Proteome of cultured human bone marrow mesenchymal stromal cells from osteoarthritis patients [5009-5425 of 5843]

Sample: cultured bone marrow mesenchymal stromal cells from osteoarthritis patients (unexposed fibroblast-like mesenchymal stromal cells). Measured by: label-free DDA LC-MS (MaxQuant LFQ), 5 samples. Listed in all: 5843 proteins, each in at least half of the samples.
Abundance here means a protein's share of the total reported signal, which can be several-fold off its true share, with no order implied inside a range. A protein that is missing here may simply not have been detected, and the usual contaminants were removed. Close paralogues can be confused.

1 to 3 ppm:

| Symbol | Protein |
| --- | --- |
| ABCA7 | Phospholipid-transporting ATPase ABCA7 |
| ABCC3 | ATP-binding cassette sub-family C member 3 |
| ABLIM3 | Actin-binding LIM protein 3 |
| ACAN | Aggrecan core protein |
| ADAM15 | Disintegrin and metalloproteinase domain-containing protein 15 |
| ADAMTSL4 | ADAMTS-like protein 4 |
| ADCY9 | Adenylate cyclase type 9 |
| AFF4 | AF4/FMR2 family member 4 |
| AGAP1 | Arf-GAP with GTPase, ANK repeat and PH domain-containing protein 1 |
| AKAP1 | A-kinase anchor protein 1, mitochondrial |
| ANKS1A | Ankyrin repeat and SAM domain-containing protein 1A |
| AP4B1 | AP-4 complex subunit beta-1 |
| AP4M1 | AP-4 complex subunit mu-1 |
| AP5Z1 | AP-5 complex subunit zeta-1 |
| APBB1 | Amyloid beta precursor protein binding family B member 1 |
| APIP | Methylthioribulose-1-phosphate dehydratase |
| ARHGAP10 | Rho GTPase-activating protein 10 |
| ARHGEF10L | Rho guanine nucleotide exchange factor 10-like protein |
| ARHGEF5 | Rho guanine nucleotide exchange factor 5 |
| ARID1B | AT-rich interactive domain-containing protein 1B |
| ARIH2 | E3 ubiquitin-protein ligase ARIH2 |
| ARL6 | ADP-ribosylation factor-like protein 6 |
| ASDURF | ASNSD1 upstream open reading frame protein |
| ASF1A | Histone chaperone ASF1A |
| ATG12 | Ubiquitin-like protein ATG12 |
| ATP10A | Phospholipid-transporting ATPase VA |
| ATP11B | Phospholipid-transporting ATPase IF |
| AXL | Tyrosine-protein kinase receptor UFO |
| BAD | Bcl2-associated agonist of cell death |
| BAG4 | BAG family molecular chaperone regulator 4 |
| BAIAP2 | BAR/IMD domain-containing adapter protein 2 |
| BBS2 | BBSome complex member BBS2 |
| BCL9L | B-cell CLL/lymphoma 9-like protein |
| BLOC1S5 | Biogenesis of lysosome-related organelles complex 1 subunit 5 |
| BOD1 | Biorientation of chromosomes in cell division protein 1 |
| BRAP | BRCA1-associated protein |
| BRAT1 | Integrator complex assembly factor BRAT1 |
| BRD3 | Bromodomain-containing protein 3 |
| C1orf122 | Uncharacterized protein C1orf122 |
| C1R | Complement C1r subcomponent |
| CABLES1 | CDK5 and ABL1 enzyme substrate 1 |
| CACUL1 | CDK2-associated and cullin domain-containing protein 1 |
| CALCOCO1 | Calcium-binding and coiled-coil domain-containing protein 1 |
| CASKIN2 | Caskin-2 |
| CASP1 | Caspase-1 |
| CASTOR2 | Cytosolic arginine sensor for mTORC1 subunit 2 |
| CCDC102A | Coiled-coil domain-containing protein 102A |
| CCDC134 | Coiled-coil domain-containing protein 134 |
| CCDC51 | Mitochondrial potassium channel |
| CCDC88A | Girdin |
| CCNDBP1 | Cyclin-D1-binding protein 1 |
| CCNYL1 | Cyclin-Y-like protein 1 |
| CD55 | Complement decay-accelerating factor |
| CDAN1 | Codanin-1 |
| CDC27 | Cell division cycle protein 27 homolog |
| CDC40 | Pre-mRNA-processing factor 17 |
| CDK16 | Cyclin-dependent kinase 16 |
| CDK7 | Cyclin-dependent kinase 7 |
| CDR2L | Cerebellar degeneration-related protein 2-like |
| CEBPB | CCAAT/enhancer-binding protein beta |
| CEBPD | CCAAT/enhancer-binding protein delta |
| CEP170B | Centrosomal protein of 170 kDa protein B |
| CFAP410 | Cilia- and flagella-associated protein 410 |
| CFAP97 | Cilia- and flagella-associated protein 97 |
| CHDH | Choline dehydrogenase, mitochondrial |
| CHM | Rab proteins geranylgeranyltransferase component A 1 |
| CHMP1B | Charged multivesicular body protein 1b |
| CHPF2 | Chondroitin sulfate glucuronyltransferase |
| CHPT1 | Cholinephosphotransferase 1 |
| CIBAR1 | CBY1-interacting BAR domain-containing protein 1 |
| CILP2 | Cartilage intermediate layer protein 2 |
| CIT | Citron Rho-interacting kinase |
| CLIC6 | Chloride intracellular channel protein 6 |
| CLN3 | Battenin |
| CLU | Clusterin |
| CNST | Consortin |
| COMMD7 | COMM domain-containing protein 7 |
| COQ5 | 2-methoxy-6-polyprenyl-1,4-benzoquinol methylase, mitochondrial |
| CPE | Carboxypeptidase E |
| CPM | Carboxypeptidase M |
| CRTC3 | CREB-regulated transcription coactivator 3 |
| CSF1 | Macrophage colony-stimulating factor 1 |
| CSNK1G2 | Casein kinase I isoform gamma-2 |
| CTNNBIP1 | Beta-catenin-interacting protein 1 |
| CTR9 | RNA polymerase-associated protein CTR9 homolog |
| CTU2 | Cytoplasmic tRNA 2-thiolation protein 2 |
| CWC22 | Pre-mRNA-splicing factor CWC22 homolog |
| CWF19L1 | CWF19-like protein 1 |
| CXCL12 | Stromal cell-derived factor 1 |
| CYLD | Ubiquitin carboxyl-terminal hydrolase CYLD |
| DAPK1 | Death-associated protein kinase 1 |
| DDHD1 | Phospholipase DDHD1 |
| DDX41 | Probable ATP-dependent RNA helicase DDX41 |
| DDX51 | ATP-dependent RNA helicase DDX51 |
| DDX56 | Probable ATP-dependent RNA helicase DDX56 |
| DGKQ | Diacylglycerol kinase theta |
| DHX16 | Pre-mRNA-splicing factor ATP-dependent RNA helicase DHX16 |
| DHX37 | Probable ATP-dependent RNA helicase DHX37 |
| DIP2C | Disco-interacting protein 2 homolog C |
| DIPK1A | Divergent protein kinase domain 1A |
| DMAC2L | ATP synthase subunit s, mitochondrial |
| DPH5 | Diphthine methyl ester synthase |
| DTNB | Dystrobrevin beta |
| DUS2 | tRNA-dihydrouridine(20) synthase [NAD(P)+]-like |
| DVL1 | Segment polarity protein dishevelled homolog DVL-1 |
| DYNC1I1 | Cytoplasmic dynein 1 intermediate chain 1 |
| EIF4ENIF1 | Eukaryotic translation initiation factor 4E transporter |
| EP400 | E1A-binding protein p400 |
| ERBB2 | Receptor tyrosine-protein kinase erbB-2 |
| ERCC3 | General transcription and DNA repair factor IIH helicase/translocase subunit XPB |
| ERCC4 | DNA repair endonuclease XPF |
| ERVK3-1 | Endogenous retrovirus group K3 member 1 |
| ESF1 | ESF1 homolog |
| ETV6 | Transcription factor ETV6 |
| F8A1 | 40-kDa huntingtin-associated protein |
| FADS1 | Acyl-CoA (8-3)-desaturase |
| FAM20B | Glycosaminoglycan xylosylkinase |
| FAR1 | Fatty acyl-CoA reductase 1 |
| FBLN2 | Fibulin-2 |
| FBLN5 | Fibulin-5 |
| FBXL20 | F-box/LRR-repeat protein 20 |
| FBXO3 | F-box only protein 3 |
| FCHSD2 | F-BAR and double SH3 domains protein 2 |
| FCSK | L-fucose kinase |
| FDFT1 | Squalene synthase |
| FGFR1 | Fibroblast growth factor receptor 1 |
| FLRT2 | Leucine-rich repeat transmembrane protein FLRT2 |
| FMNL1 | Formin-like protein 1 |
| FMOD | Fibromodulin |
| FOXC1/FOXS1/FOXC2 | Forkhead box protein C1 |
| FPGT | Fucose-1-phosphate guanylyltransferase |
| FSTL3 | Follistatin-related protein 3 |
| GATC | Glutamyl-tRNA(Gln) amidotransferase subunit C, mitochondrial |
| GDAP2 | Ganglioside-induced differentiation-associated protein 2 |
| GEMIN6 | Gem-associated protein 6 |
| GEMIN7 | Gem-associated protein 7 |
| GNL2 | Nucleolar GTP-binding protein 2 |
| GPCPD1 | Glycerophosphocholine phosphodiesterase GPCPD1 |
| GRK5 | G protein-coupled receptor kinase 5 |
| GSTT2B/GSTT2 | Glutathione S-transferase theta-2B |
| GTF2E1 | General transcription factor IIE subunit 1 |
| GTF3C1 | General transcription factor 3C polypeptide 1 |
| GTF3C2 | General transcription factor 3C polypeptide 2 |
| GTF3C3 | General transcription factor 3C polypeptide 3 |
| HEATR6 | HEAT repeat-containing protein 6 |
| HEMK2 | Methyltransferase HEMK2 |
| HERC2 | E3 ubiquitin-protein ligase HERC2 |
| HFE | Hereditary hemochromatosis protein |
| HIGD1A | HIG1 domain family member 1A, mitochondrial |
| HIRIP3 | HIRA-interacting protein 3 |
| HPF1 | Histone PARylation factor 1 |
| HSCB | Iron-sulfur cluster co-chaperone protein HscB |
| HSF1 | Heat shock factor protein 1 |
| ICMT | Protein-S-isoprenylcysteine O-methyltransferase |
| IFI30 | Gamma-interferon-inducible lysosomal thiol reductase |
| IFIT3 | Interferon-induced protein with tetratricopeptide repeats 3 |
| IFRD1 | Interferon-related developmental regulator 1 |
| IFT122 | Intraflagellar transport protein 122 homolog |
| IFT22 | Intraflagellar transport protein 22 homolog |
| IFT81 | Intraflagellar transport protein 81 homolog |
| IFT88 | Intraflagellar transport protein 88 homolog |
| IL6ST | Interleukin-6 receptor subunit beta |
| INIP | SOSS complex subunit C |
| INTS11 | Integrator complex subunit 11 |
| INTS12 | Integrator complex subunit 12 |
| INTS13 | Integrator complex subunit 13 |
| INTS14 | Integrator complex subunit 14 |
| INTS4 | Integrator complex subunit 4 |
| INTS9 | Integrator complex subunit 9 |
| IREB2 | Iron-responsive element-binding protein 2 |
| IRS2 | Insulin receptor substrate 2 |
| ISCA2 | Iron-sulfur cluster assembly 2 homolog, mitochondrial |
| ISLR | Immunoglobulin superfamily containing leucine-rich repeat protein |
| ISY1 | Pre-mRNA-splicing factor ISY1 homolog |
| ITGA4 | Integrin alpha-4 |
| ITIH5 | Inter-alpha-trypsin inhibitor heavy chain H5 |
| ITM2C | Integral membrane protein 2C |
| JMJD6 | Bifunctional arginine demethylase and lysyl-hydroxylase JMJD6 |
| KCNAB2 | Voltage-gated potassium channel subunit beta-2 |
| KCTD10 | BTB/POZ domain-containing adapter for CUL3-mediated RhoA degradation protein 3 |
| KIAA1191 | Putative monooxygenase p33MONOX |
| KYAT1 | Kynurenine--oxoglutarate transaminase 1 |
| LDLR | Low-density lipoprotein receptor |
| LENG9 | Leukocyte receptor cluster member 9 |
| LHFPL2 | LHFPL tetraspan subfamily member 2 protein |
| LIN7A | Protein lin-7 homolog A |
| LITAF | Lipopolysaccharide-induced tumor necrosis factor-alpha factor |
| LLPH | Protein LLP homolog |
| LOXL4 | Lysyl oxidase homolog 4 |
| LPIN3 | Phosphatidate phosphatase LPIN3 |
| LRCH1 | Leucine-rich repeat and calponin homology domain-containing protein 1 |
| LRRK2 | Leucine-rich repeat serine/threonine-protein kinase 2 |
| LTBP1 | Latent-transforming growth factor beta-binding protein 1 |
| LYSMD2 | LysM and putative peptidoglycan-binding domain-containing protein 2 |
| LZTR1 | Leucine-zipper-like transcriptional regulator 1 |
| MAEA | E3 ubiquitin-protein transferase MAEA |
| MAGI1 | Membrane-associated guanylate kinase, WW and PDZ domain-containing protein 1 |
| MAP3K7 | Mitogen-activated protein kinase kinase kinase 7 |
| MAP4K3 | Mitogen-activated protein kinase kinase kinase kinase 3 |
| MAPK8 | Mitogen-activated protein kinase 8 |
| MAX | Protein max |
| MCM5 | DNA replication licensing factor MCM5 |
| MCUB | Calcium uniporter regulatory subunit MCUb, mitochondrial |
| MDP1 | Magnesium-dependent phosphatase 1 |
| MED1 | Mediator of RNA polymerase II transcription subunit 1 |
| MED23 | Mediator of RNA polymerase II transcription subunit 23 |
| MED24 | Mediator of RNA polymerase II transcription subunit 24 |
| MEN1 | Menin |
| MET | Hepatocyte growth factor receptor |
| METTL2B | tRNA N(3)-cytidine methyltransferase METTL2B |
| MFSD1 | Lysosomal dipeptide transporter MFSD1 |
| MIB1 | E3 ubiquitin-protein ligase MIB1 |
| MITF | Microphthalmia-associated transcription factor |
| MLLT1 | Protein ENL |
| MPHOSPH8 | M-phase phosphoprotein 8 |
| MRM3 | rRNA methyltransferase 3, mitochondrial |
| MRPL30 | Large ribosomal subunit protein uL30m |
| MRPL35 | Large ribosomal subunit protein bL35m |
| MRPL51 | Large ribosomal subunit protein mL51 |
| MRPL52 | Large ribosomal subunit protein mL52 |
| MRPS11 | Small ribosomal subunit protein uS11m |
| MRPS28 | Small ribosomal subunit protein bS1m |
| MTHFSD | Methenyltetrahydrofolate synthase domain-containing protein |
| MTIF2 | Translation initiation factor IF-2, mitochondrial |
| MTMR12 | Myotubularin-related protein 12 |
| MXRA5 | Matrix-remodeling-associated protein 5 |
| MYEF2 | Myelin expression factor 2 |
| N4BP1 | NEDD4-binding protein 1 |
| NAA38 | N-alpha-acetyltransferase 38, NatC auxiliary subunit |
| NCAPD3 | Condensin-2 complex subunit D3 |
| NCAPG2 | Condensin-2 complex subunit G2 |
| NCBP2 | Nuclear cap-binding protein subunit 2 |
| NECTIN3 | Nectin-3 |
| NES | Nestin |
| NFIB | Nuclear factor 1 |
| NINJ1 | Ninjurin-1 |
| NLRP10 | NACHT, LRR and PYD domains-containing protein 10 |
| NOC4L | Nucleolar complex protein 4 homolog |
| NOTCH1 | Neurogenic locus notch homolog protein 1 |
| NRAS | GTPase NRas |
| NRF1 | Nuclear respiratory factor 1 |
| NRG1 | Pro-neuregulin-1, membrane-bound isoform |
| NRP2 | Neuropilin-2 |
| NSRP1 | Nuclear speckle splicing regulatory protein 1 |
| NUDT19 | Acyl-coenzyme A diphosphatase NUDT19 |
| OBSL1 | Obscurin-like protein 1 |
| OPA3 | Optic atrophy 3 protein |
| OSGEPL1 | tRNA N6-adenosine threonylcarbamoyltransferase, mitochondrial |
| OXSM | 3-oxoacyl-[acyl-carrier-protein] synthase, mitochondrial |
| PAF1 | RNA polymerase II-associated factor 1 homolog |
| PAK1IP1 | p21-activated protein kinase-interacting protein 1 |
| PAPPA | Pappalysin-1 |
| PARD3B | Partitioning defective 3 homolog B |
| PARVB | Beta-parvin |
| PCMTD1 | Protein-L-isoaspartate O-methyltransferase domain-containing protein 1 |
| PDCD2 | Programmed cell death protein 2 |
| PDCD2L | Programmed cell death protein 2-like |
| PDE6D | Retinal rod rhodopsin-sensitive cGMP 3',5'-cyclic phosphodiesterase subunit delta |
| PEDS1 | Plasmanylethanolamine desaturase 1 |
| PHC2 | Polyhomeotic-like protein 2 |
| PHYKPL | 5-phosphohydroxy-L-lysine phospho-lyase |
| PLEKHA1 | Pleckstrin homology domain-containing family A member 1 |
| POLE3 | DNA polymerase epsilon subunit 3 |
| POLR1E | DNA-directed RNA polymerase I subunit RPA49 |
| POLR1G | DNA-directed RNA polymerase I subunit RPA34 |
| POLR2D | DNA-directed RNA polymerase II subunit RPB4 |
| POLR3D | DNA-directed RNA polymerase III subunit RPC4 |
| POMP | Proteasome maturation protein |
| PPIF | Peptidyl-prolyl cis-trans isomerase F, mitochondrial |
| PPP2R3A | Serine/threonine-protein phosphatase 2A regulatory subunit B'' subunit alpha |
| PPP2R5B | Serine/threonine-protein phosphatase 2A 56 kDa regulatory subunit beta isoform |
| PRAG1 | Inactive tyrosine-protein kinase PRAG1 |
| PRMT3 | Protein arginine N-methyltransferase 3 |
| PRRX2 | Paired mesoderm homeobox protein 2 |
| PRUNE1 | Exopolyphosphatase PRUNE1 |
| PTGR3 | Prostaglandin reductase 3 |
| PTP4A1 | Protein tyrosine phosphatase type IVA 1 |
| PTPN21 | Tyrosine-protein phosphatase non-receptor type 21 |
| PTRH1 | Peptidyl-tRNA hydrolase |
| PUM2 | Pumilio homolog 2 |
| QPRT | Nicotinate-nucleotide pyrophosphorylase [carboxylating] |
| RAB24 | Ras-related protein Rab-24 |
| RAB30 | Ras-related protein Rab-30 |
| RAB3D | Ras-related protein Rab-3D |
| RALGAPA1 | Ral GTPase-activating protein subunit alpha-1 |
| RARS2 | Probable arginine--tRNA ligase, mitochondrial |
| RASSF2 | Ras association domain-containing protein 2 |
| RB1 | Retinoblastoma-associated protein |
| RB1CC1 | RB1-inducible coiled-coil protein 1 |
| RBBP5 | Retinoblastoma-binding protein 5 |
| RBM33 | RNA-binding protein 33 |
| RBM4B | RNA-binding protein 4B |
| RCL1 | RNA 3'-terminal phosphate cyclase-like protein |
| RDH5 | Retinol dehydrogenase 5 |
| RETREG2 | Reticulophagy regulator 2 |
| RFC1 | Replication factor C subunit 1 |
| RFC2 | Replication factor C subunit 2 |
| RFLNB | Refilin-B |
| RGS10 | Regulator of G-protein signaling 10 |
| RGS19 | Regulator of G-protein signaling 19 |
| RHOQ | Rho-related GTP-binding protein RhoQ |
| RIC1 | Guanine nucleotide exchange factor subunit RIC1 |
| RICTOR | Rapamycin-insensitive companion of mTOR |
| RIOK1 | Serine/threonine-protein kinase RIO1 |
| RIOX1 | Ribosomal oxygenase 1 |
| RIPK2 | Receptor-interacting serine/threonine-protein kinase 2 |
| RNASEH2A | Ribonuclease H2 subunit A |
| RNF121 | E3 ubiquitin ligase RNF121 |
| RNF181 | E3 ubiquitin-protein ligase RNF181 |
| RNF20 | E3 ubiquitin-protein ligase BRE1A |
| RNF41 | E3 ubiquitin-protein ligase NRDP1 |
| RPAP1 | RNA polymerase II-associated protein 1 |
| RPF1 | Ribosome production factor 1 |
| RPP25L | Ribonuclease P protein subunit p25-like protein |
| RSPRY1 | RING finger and SPRY domain-containing protein 1 |
| RTF1 | RNA polymerase-associated protein RTF1 homolog |
| SCAF1 | Splicing factor, arginine/serine-rich 19 |
| SCLY | Selenocysteine lyase |
| SCUBE3 | Signal peptide, CUB and EGF-like domain-containing protein 3 |
| SEC11C | Signal peptidase complex catalytic subunit SEC11C |
| SEC22A | Vesicle-trafficking protein SEC22a |
| SELENOI | Ethanolaminephosphotransferase 1 |
| SEPTIN6 | Septin-6 |
| SERPINB2 | Plasminogen activator inhibitor 2 |
| SERPINF1 | Pigment epithelium-derived factor |
| SH3BP5L | SH3 domain-binding protein 5-like |
| SIRT3 | NAD-dependent protein deacetylase sirtuin-3, mitochondrial |
| SLC12A6 | Solute carrier family 12 member 6 |
| SLC14A1 | Urea transporter 1 |
| SLC1A3 | Excitatory amino acid transporter 1 |
| SLC25A46 | Mitochondrial outer membrane protein SLC25A46 |
| SLC25A51/SLC25A52 | Mitochondrial nicotinamide adenine dinucleotide transporter SLC25A51 |
| SLC38A9 | Neutral amino acid transporter 9 |
| SLC46A3 | Lysosomal proton-coupled steroid conjugate and bile acid symporter SLC46A3 |
| SLC4A1AP | Kanadaptin |
| SLC5A3 | Sodium/myo-inositol cotransporter |
| SLC5A6 | Sodium-dependent multivitamin transporter |
| SLC9A9 | Sodium/hydrogen exchanger 9 |
| SMARCAD1 | SWI/SNF-related matrix-associated actin-dependent regulator of chromatin subfamily A containing DEAD/H box 1 |
| SMARCC1 | SWI/SNF complex subunit SMARCC1 |
| SMG6 | Telomerase-binding protein EST1A |
| SMIM12 | Small integral membrane protein 12 |
| SMPDL3A | Cyclic GMP-AMP phosphodiesterase SMPDL3A |
| SNX25 | Sorting nexin-25 |
| SNX30 | Sorting nexin-30 |
| SOD3 | Extracellular superoxide dismutase [Cu-Zn] |
| SP1 | Transcription factor Sp1 |
| SP3 | Transcription factor Sp3 |
| SPDL1 | Protein Spindly |
| SPG7 | Mitochondrial inner membrane m-AAA protease component paraplegin |
| SPIN1 | Spindlin-1 |
| SPPL2B | Signal peptide peptidase-like 2B |
| SPRYD3 | SPRY domain-containing protein 3 |
| STARD10 | START domain-containing protein 10 |
| STAT4 | Signal transducer and activator of transcription 4 |
| STK17B | Serine/threonine-protein kinase 17B |
| STX10 | Syntaxin-10 |
| STX17 | Syntaxin-17 |
| SUFU | Suppressor of fused homolog |
| SUOX | Sulfite oxidase, mitochondrial |
| SVEP1 | Sushi, von Willebrand factor type A, EGF and pentraxin domain-containing protein 1 |
| SYPL2 | Synaptophysin-like protein 2 |
| TAB2 | TGF-beta-activated kinase 1 and MAP3K7-binding protein 2 |
| TANC1 | Protein TANC1 |
| TARS3 | Threonine--tRNA ligase 2, cytoplasmic |
| TECPR1 | Tectonin beta-propeller repeat-containing protein 1 |
| TENT5A | Terminal nucleotidyltransferase 5A |
| TERF2 | Telomeric repeat-binding factor 2 |
| TFB1M | Dimethyladenosine transferase 1, mitochondrial |
| THBS3 | Thrombospondin-3 |
| TIMMDC1 | Complex I assembly factor TIMMDC1, mitochondrial |
| TM2D3 | TM2 domain-containing protein 3 |
| TMCO3 | Transmembrane and coiled-coil domain-containing protein 3 |
| TMEM179B | Transmembrane protein 179B |
| TMEM231 | Transmembrane protein 231 |
| TMEM97 | Sigma intracellular receptor 2 |
| TMUB2 | Transmembrane and ubiquitin-like domain-containing protein 2 |
| TNRC6A | Trinucleotide repeat-containing gene 6A protein |
| TONSL | Tonsoku-like protein |
| TOR4A | Torsin-4A |
| TRIM47 | E3 ubiquitin-protein ligase TRIM47 |
| TRMT2A | tRNA (uracil-5-)-methyltransferase homolog A |
| TRMT61B | tRNA (adenine(58)-N(1))-methyltransferase, mitochondrial |
| TRPM7 | Transient receptor potential cation channel subfamily M member 7 |
| TSPAN4 | Tetraspanin-4 |
| TSPAN9 | Tetraspanin-9 |
| TTC8 | Tetratricopeptide repeat protein 8 |
| TUBGCP6 | Gamma-tubulin complex component 6 |
| TUSC2 | Tumor suppressor candidate 2 |
| TXNL4A | Thioredoxin-like protein 4A |
| UBE3B | Ubiquitin-protein ligase E3B |
| UHRF2 | E3 ubiquitin-protein ligase UHRF2 |
| UPP1 | Uridine phosphorylase 1 |
| UPRT | Uracil phosphoribosyltransferase homolog |
| UQCC1 | Ubiquinol-cytochrome c reductase complex assembly factor 1 |
| USP32 | Ubiquitin carboxyl-terminal hydrolase 32 |
| USP40 | Ubiquitin carboxyl-terminal hydrolase 40 |
| UXS1 | UDP-glucuronic acid decarboxylase 1 |
| UXT | Protein UXT |
| VIRMA | Protein virilizer homolog |
| VMA12 | Vacuolar ATPase assembly protein VMA12 |
| VNN1 | Pantetheinase |
| WAC | WW domain-containing adapter protein with coiled-coil |
| WDR54 | WD repeat-containing protein 54 |
| WDSUB1 | WD repeat, SAM and U-box domain-containing protein 1 |
| YPEL5 | Protein yippee-like 5 |
| YTHDF1 | YTH domain-containing family protein 1 |
| YY1 | Transcriptional repressor protein YY1 |
| ZCCHC24 | Zinc finger CCHC domain-containing protein 24 |
| ZEB1 | Zinc finger E-box-binding homeobox 1 |
| ZFAND2B | AN1-type zinc finger protein 2B |
| ZFP91 | E3 ubiquitin-protein ligase ZFP91 |
| ZMAT3 | Zinc finger matrin-type protein 3 |
| ZMYM2 | Zinc finger MYM-type protein 2 |
| ZNF148 | Zinc finger protein 148 |
| ZNF281 | Zinc finger protein 281 |
| ZNF346 | Zinc finger protein 346 |